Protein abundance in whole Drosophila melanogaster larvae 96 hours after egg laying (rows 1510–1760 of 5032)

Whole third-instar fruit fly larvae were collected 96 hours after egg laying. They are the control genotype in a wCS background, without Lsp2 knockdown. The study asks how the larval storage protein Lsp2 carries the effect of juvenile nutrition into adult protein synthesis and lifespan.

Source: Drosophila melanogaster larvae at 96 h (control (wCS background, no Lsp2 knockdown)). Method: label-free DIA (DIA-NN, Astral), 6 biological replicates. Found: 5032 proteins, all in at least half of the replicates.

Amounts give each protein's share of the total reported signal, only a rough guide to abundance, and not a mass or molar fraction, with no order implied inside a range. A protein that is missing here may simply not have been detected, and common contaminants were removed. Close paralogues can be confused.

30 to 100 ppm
* Ac76E – Adenylate cyclase type 2 [Q9VW60]
* Acn – Acinus, isoform A [Q9VJ12]
* AIF – Putative apoptosis-inducing factor 1, mitochondrial [Q9VQ79]
* Amun – Amun, isoform A [Q9VYV4]
* Ank2 – Ankyrin 2, isoform U [M9MRX4]
* anon-37B-2 – Calcium load-activated calcium channel [Q9VJ11]
* anon-WO0140519.112 – trypsin [Q9VPN7]
* anon-WO0172774.24 – UBX domain-containing protein 4 [Q9Y114]
* AP-1gamma – AP-1 complex subunit gamma [Q7KVR8]
* AP-1mu – Adaptor protein complex 1, mu subunit [O62531]
* Ar4 – LD24696p [Q7JVH6]
* aspr – Asperous, isoform B [E8NH67]
* Atg8a – Autophagy-related 8a, isoform A [Q9W2S2]
* ATP6AP2 – ATPase H(+)-transporting accessory protein 2 [Q9VHG4]
* BcDNA:RH45308 – Cytochrome b5 [M9NEX3]
* ben – Ubiquitin-conjugating enzyme E2 N [P35128]
* BEST:LD29996 – GH21273p [Q9VNA3]
* Bruce – BIR repeat containing ubiquitin-conjugating enzyme, isoform B [A0A0B4KG50]
* CAH1 – Carbonic anhydrase [Q9V396]
* caz – RNA-binding protein cabeza [Q27294]
* Ccdc56 – Cytochrome c oxidase assembly factor 3, mitochondrial [P0DKM0]
* CG11134 – Probable methylthioribulose-1-phosphate dehydratase [Q9VY93]
* CG11334 – Methylthioribose-1-phosphate isomerase [Q9V9X4]
* CG12096 – 26S proteasome non-ATPase regulatory subunit 5 [Q9VYG1]
* cg12129 – LD21545p [Q7JW66]
* CG12167 – Uncharacterized protein, isoform D [A0A0B4KF34]
* CG1542 – Probable rRNA-processing protein EBP2 homolog [Q9V9Z9]
* CG17926 – Uncharacterized protein, isoform H [M9NFP8]
* CG2159 – GH16843p [Q8I941]
* CG30291 – CDK5RAP3 protein homolog [Q95SK3]
* CG34242-RA – IP16893p [A1A6X2]
* CG6724 – Ribosome biogenesis protein WDR12 homolog [Q9VKQ3]
* CG8635 – Zinc finger CCCH domain-containing protein 15 homolog [Q7JWR9]
* CG9338 – UPAR/Ly6 domain-containing protein CG9338 [Q9VIH9]
* CG9705 – Cold shock domain-containing protein CG9705 [Q9VVA0]
* CHMP2B – Charged multivesicular body protein 2b [Q9VRJ5]
* CIAPIN1 – Anamorsin homolog [Q9V3Y2]
* Clic – Chloride intracellular channel Clic [Q9VY78]
* cnn – Centrosomin [P54623]
* Cpr100A – Cuticular protein 100A [Q9VA32]
* Cpr67B – Cuticular protein 67B [Q9VSY0]
* Crk – Adapter molecule Crk [Q9XYM0]
* Csp – Cysteine string protein, isoform F [D0IQJ8]
* CT11439 – Leucine-rich repeat protein soc-2 homolog [Q9VT05]
* cv-d – Crossveinless d [Q9VF24]
* Cyfip – Cytoplasmic FMR1-interacting protein [Q9VF87]
* Cyp309a1 – Probable cytochrome P450 309a1 [Q9VQD2]
* Cyp4g1 – Cytochrome P450 4g1 [Q9V3S0]
* Cyp6g1 – Cytochrome P450 6g1 [Q9V674]
* Dg – Dystroglycan 1 [A0A0C4DHF6]
* Dhod – Dihydroorotate dehydrogenase (quinone), mitochondrial [P32748]
* Dis3 – Dis3, isoform A [Q9VC93]
* Dmel\CG10353 – Anoctamin [M9PGX9]
* Dmel\CG10514 – LP23833p [Q9VBT6]
* Dmel\CG11594 – FGGY carbohydrate kinase domain-containing protein [Q9VZJ8]
* Dmel\CG11927 – LD16635p [Q9VR36]
* Dmel\CG13126 – RE01590p [Q9VL60]
* Dmel\CG13893 – RE68566p [Q8SYC4]
* Dmel\CG14210 – Coiled-coil domain-containing protein 86 [Q9VWF8]
* Dmel\CG14258 – Uncharacterized protein [Q9VB80]
* Dmel\CG14480 – AT07420p [Q7JWU9]
* Dmel\CG14630 – Gamma-butyrobetaine dioxygenase [Q9W5B5]
* Dmel\CG14671 – Vacuolar ATPase assembly protein VMA22 [Q9VND4]
* Dmel\CG16787 – FI07217p [Q9W1F2]
* Dmel\CG16995 – FI16842p1 [Q9VQA7]
* Dmel\CG17593 – PAT complex subunit CCDC47 [Q9VQR9]
* Dmel\CG18178 – GH03795p [Q9VT38]
* Dmel\CG1983 – Pyridoxal phosphate homeostasis protein [Q9VA97]
* Dmel\CG2246 – Uncharacterized protein, isoform J [A0A0B4JD23]
* Dmel\CG2841 – EG:BACH48C10.5 protein [Q9W4Z1]
* Dmel\CG31548 – Ketoreductase domain-containing protein [Q8IPP8]
* Dmel\CG31937 – IP05441p [Q9VQ39]
* Dmel\CG33217 – RE15216p [Q8MS38]
* Dmel\CG3588 – Uncharacterized protein, isoform E [Q9W4V1]
* Dmel\CG42371 – GH19557p [B7YZZ0]
* Dmel\CG5335 – Galectin [A1ZBB1]
* Dmel\CG5377 – FI07666p [Q9VD00]
* Dmel\CG5597 – GH04238p [Q9W1H6]
* Dmel\CG5618 – LP10922p [Q9VPH6]
* Dmel\CG5934 – GEO08385p1 [Q9VB51]
* Dmel\CG6283 – RE56633p [Q9VB90]
* Dmel\CG6330 – GH09623p [Q9VBA0]
* Dmel\CG6432 – Acyl-CoA synthetase short-chain family member 3, mitochondrial [Q9VC92]
* Dmel\CG6726 – N-acyl-aliphatic-L-amino acid amidohydrolase [Q9VCR2]
* Dmel\CG6834 – FI23918p1 [Q9VGJ7]
* Dmel\CG7382 – Mitochondrial import inner membrane translocase subunit Tim21 [Q9VMR0]
* Dmel\CG7791 – Peptidase M3A/M3B catalytic domain-containing protein [A1Z6H6]
* Dmel\CG8066 – GEO08281p1 [Q9VFI3]
* Dmel\CG8086 – Uncharacterized protein, isoform O [M9PF71]
* Dmel\CG8728 – Mitochondrial-processing peptidase subunit alpha [Q7K3W2]
* Dmel\CG9663 – GH24286p [Q8MRL3]
* Dmel\CG9993 – Uncharacterized protein [Q9W2R1]
* Dpm3 – Dolichol-phosphate mannosyltransferase subunit 3 [Q2PDR0]
* Dscam1 – Cell adhesion molecule Dscam1 [Q0E9H9]
* EG:22E5.5 – SD06560p [Q960D4]
* eIF2A – Eukaryotic translation initiation factor 2A [Q9VNX8]
* eIF2Bgamma – Translation initiation factor eIF2B subunit gamma [A1ZA22]
* eIF5 – Eukaryotic translation initiation factor 5 [Q9VXK6]
* elm – Ethanol sensitive with low memory, isoform A [Q9VNF9]
* Elp2 – Elongator complex protein 2 [Q7K4B3]
* Elys – Protein ELYS homolog [Q9VWE6]
* emb – Exportin-1 [Q9TVM2]
* EMC1 – ER membrane protein complex subunit 1 [Q9VHY6]
* EMC3 – ER membrane protein complex subunit 3 [Q9VKR0]
* Faf2 – Fas-associated factor 2, isoform A [Q9VJ58]
* Fatp1 – Long-chain-fatty-acid--CoA ligase [E1JHE4]
* Fatp3 – Long-chain-fatty-acid--CoA ligase [Q9W185]
* for – cGMP-dependent protein kinase, isozyme 2 forms cD4/T1/T3A/T3B [Q03043]
* Gad1 – Glutamate decarboxylase [P20228]
* Gale – UDP-glucose 4-epimerase [Q9W0P5]
* Gcat – 2-amino-3-ketobutyrate coenzyme A ligase, mitochondrial [Q9VTN9]
* Gfat2 – glutamine--fructose-6-phosphate transaminase (isomerizing) [Q9VAW3]
* glo – AT27789p [Q9VGH5]
* Gmppa – Mannose-1-phosphate guanylyltransferase regulatory subunit alpha [Q8SXU3]
* Grx1 – Glutaredoxin-2, mitochondrial [Q9VVT6]
* Helz – Helicase with zinc finger, isoform B [Q9VUH9]
* HnRNP-K – Heterogeneous nuclear ribonucleoprotein K, isoform C [E1JGN7]
* Hsdl2 – Hydroxysteroid dehydrogenase-like protein 2 [Q9VB10]
* if – Integrin alpha-PS2 [P12080]
* ifc – Sphingolipid delta(4)-desaturase DES1 [Q94515]
* Irp-1A – Iron regulatory protein 1A [Q9VCV4]
* IRSp53 – Insulin receptor substrate 53 kDa, isoform A [Q8IQE6]
* Ist1 – IST1 homolog [M9PEC1]
* Jabba – Jabba, isoform E [B7YZK4]
* Jhbp7 – Juvenile hormone binding protein 7 [Q9VBV4]
* Jheh2 – Epoxide hydrolase [Q7KB18]
* KFase – Kynurenine formamidase [Q9VMC9]
* Klp31E – Kinesin-like protein at 31E, isoform E [E1JHE1]
* Ktl – GH08630p [Q9VDH3]
* kumpel – Kin of rumpel, isoform D [Q9VBK1]
* Lcp65Ad – Cuticle protein LCP65Ad [P91939]
* lig – Protein lingerer [Q86S05]
* Lis-1 – Lissencephaly-1 homolog [Q7KNS3]
* Lnpk – Endoplasmic reticulum junction formation protein lunapark [Q7K2N0]
* Lon – Lon protease homolog, mitochondrial [Q7KUT2]
* Lsd-2 – Lipid storage droplet-2, isoform E [X2JKC1]
* lva – Protein lava lamp [Q8MSS1]
* Mal-A1 – Maltase A1 [P07190]
* Marf – Transmembrane GTPase Marf [Q7YU24]
* Mcm3 – DNA replication licensing factor Mcm3 [Q9XYU1]
* Mcr – LD23292p [Q9VLT3]
* mib2 – RING-type E3 ubiquitin transferase [Q9VJ14]
* Miox – Inositol oxygenase [M9PI33]
* Mipp1 – Multiple inositol polyphosphate phosphatase 1 [Q9VV72]
* mRpL16 – Large ribosomal subunit protein uL16m [Q9W547]
* mRpL17 – Large ribosomal subunit protein bL17m [Q9W0S6]
* mRpL3 – Large ribosomal subunit protein uL3m [Q9VXQ0]
* mRpS10 – Small ribosomal subunit protein uS10m [Q9VFB2]
* mRpS18C – GEO10172p1 [Q9VA81]
* mRpS30 – GH05406p [Q9VXP3]
* mRpS9 – Mitochondrial ribosomal protein S9 [Q8SXF0]
* ND-AGGG – GEO11417p1 [Q7PL91]
* Ndf – Cytokine-like nuclear factor N-PAC [Q8T079]
* Nepl11 – GH23891p [Q9VN01]
* Nepl19 – Neprilysin-like 19 [Q9VAS1]
* nero – Deoxyhypusine hydroxylase [Q9V9U4]
* nmd – GH08677p [Q9VL02]
* Nop56 – Nucleolar protein 56 [Q95WY3]
* Nopp140 – Nopp140, isoform E [M9PFZ1]
* nsl1 – Non-specific lethal 1, isoform N [A0A0B4K663]
* NT5E-2 – Ecto-5'-nucleotidase 2, isoform A [Q8SZY4]
* nudE – NudE, isoform B [A8JNQ0]
* Nup44A – Nucleoporin seh1 [Q7K2X8]
* Paip1 – Uncharacterized protein, isoform E [A0A0B4K891]
* Pdk – Protein-serine/threonine kinase [A8DY78]
* Pgls – Probable 6-phosphogluconolactonase [Q9VZ64]
* Pkc53E – Protein kinase C, brain isozyme [P05130]
* Plod – Procollagen-lysine,2-oxoglutarate 5-dioxygenase [Q9VTH0]
* pnut – Protein peanut [P40797]
* pont – RuvB-like helicase 1 [Q9VH07]
* Pop2 – CCR4-NOT transcription complex subunit 7 [Q8I0I5]
* PRL-1 – PRL-1 phosphatase [O61722]
* Prosbeta1 – Proteasome subunit beta [A0AQH0]
* Prosbeta6 – Proteasome subunit beta type-1 [P40304]
* Prp5 – ATP-dependent RNA helicase [Q9VXW2]
* Pss – Phosphatidylserine synthase [Q9VPD3]
* Ptcd3 – Small ribosomal subunit protein mS39 [A1Z9A8]
* pzg – LD15904p [Q9VP57]
* Qsox1 – Sulfhydryl oxidase [Q7JQR3]
* r – Multifunctional protein r [P05990]
* r-l – Uridine 5'-monophosphate synthase [Q01637]
* Rab3-GAP – Rab3 GTPase-activating protein non-catalytic subunit [Q9VKB9]
* Rab35 – LD21953p [Q9W5X0]
* Rala – small monomeric GTPase [Q962I2]
* Reps – RALBP1 associated Eps domain containing, isoform B [M9NDL7]
* RhoL – Ras-like GTP-binding protein RhoL [Q24192]
* RpL14 – Large ribosomal subunit protein eL14 [P55841]
* Sac1 – Phosphatidylinositol-3-phosphatase SAC1 [Q9W0I6]
* salt – FI19428p1 [Q9V9U2]
* Sap-r – BcDNA.GH08312 [Q9Y125]
* Sbds – Ribosome maturation protein SBDS [Q9VRY5]
* Sec22 – Secretory 22, isoform B [M9PGI6]
* Sec71 – LD29171p [Q9VJW1]
* Sep15 – Selenoprotein F [Q9VVJ7]
* Set – Protein SET [P53997]
* Sf3b2 – LD45152p [Q9VQK7]
* sgg – Shaggy, isoform P [M9PGC4]
* shop – Sulfite oxidase, mitochondrial [Q9VWP4]
* smp-30 – Regucalcin [H8F4T3]
* snf – U1 small nuclear ribonucleoprotein A [P43332]
* Sou – GH10162p [Q9W2N5]
* spas – Spastin [Q8I0P1]
* Spn43Ab – FI01422p [A1Z6V5]
* Srp19 – Signal recognition particle 19 kDa protein [P49963]
* Ssb-c31a – RNA polymerase II transcriptional coactivator [Q9VLR5]
* Stt3B – dolichyl-diphosphooligosaccharide--protein glycotransferase [Q9XZ53]
* STUB1 – E3 ubiquitin-protein ligase CHIP [Q9XYW6]
* Suv3 – ATP-dependent RNA helicase SUV3 homolog, mitochondrial [Q9VN03]
* swm – Zinc finger protein swm [Q9VIV2]
* Syt1 – Synaptotagmin 1 [P21521]
* tacc – Transforming acidic coiled-coil protein, isoform A [Q8IPN1]
* Tango5 – FI17817p1 [Q9W2S1]
* Tbc1d8-9 – GH16847p [Q9VP46]
* Tbca – Tubulin-specific chaperone A [Q9V9U7]
* Tep2 – Thioester-containing protein 2, isoform D [Q8IPH4]
* Tim17b – Translocase of the inner mitochondrial membrane 17b, isoform A [Q7PLT4]
* tkv – receptor protein serine/threonine kinase [Q7KTP1]
* TM9SF4 – Transmembrane 9 superfamily member [Q9V3N6]
* Tom70 – FI03495p [Q9VKC8]
* Top1 – DNA topoisomerase I [M9NDX3]
* TORIP – LD31235p [Q9VW40]
* trol – Terribly reduced optic lobes, isoform BC [A0A6H2EG25]
* trsn – Translin [Q7JVK6]
* TSG101 – Tumor suppressor protein 101 [Q9VVA7]
* tsu – RNA-binding protein 8A [Q9V535]
* Ublcp1 – Ubiquitin-like domain-containing CTD phosphatase 1 [Q9XZ16]
* Ubqn – Ubiquilin-like protein [Q9VWD9]
* Ufl1 – E3 UFM1-protein ligase 1 homolog [Q9VI55]
* Ugt37C1 – EG:EG0003.4 protein [Q7K7B0]
* uif – Uninflatable, isoform C [E1JHA6]
* Unr – RNA-binding protein Unr [B7Z0E2]
* Uqcc1 – Ubiquinol-cytochrome c reductase complex assembly factor 1 [Q9VRZ7]
* Urm1 – Ubiquitin-related modifier 1 homolog [Q7KU86]
* Usp5 – Ubiquitin carboxyl-terminal hydrolase [Q9VZU7]
* Usp7 – Ubiquitin carboxyl-terminal hydrolase 7 [Q9VYQ8]
* uzip – Protein unzipped [P10379]
* vari – Varicose, isoform E [Q7KT16]
* Vha13 – V-type proton ATPase subunit G [Q9XZH6]
* VhaAC39-1 – V-type proton ATPase subunit d 1 [Q9W4P5]
* VhaM9.7-b – V-type proton ATPase subunit [Q9VP18]
* vimar – GTPase-GDP dissociation stimulator vimar [A1Z6S7]
* Wdfy2 – LD41958p [Q9VKW1]
* wol – Dolichyl-phosphate beta-glucosyltransferase [Q9VLQ1]
* yellow-e – RE55542p [Q9VFV1]
* yellow-h – Dopaminechrome tautomerase [Q9V4C0]
* Yif1 – Protein YIF1 [Q8IMR4]
* yip7 – Machete [Q9VRS4]
* YME1L – ATP-dependent zinc metalloprotease YME1L [F3YDF1]
* Ythdc1 – YTH domain-containing protein 1 [Q9VZQ1]
* ZAP3 – ZAP3, isoform E [M9NGY4]
* Zn72D – Zinc-finger protein at 72D, isoform B [Q86BI3]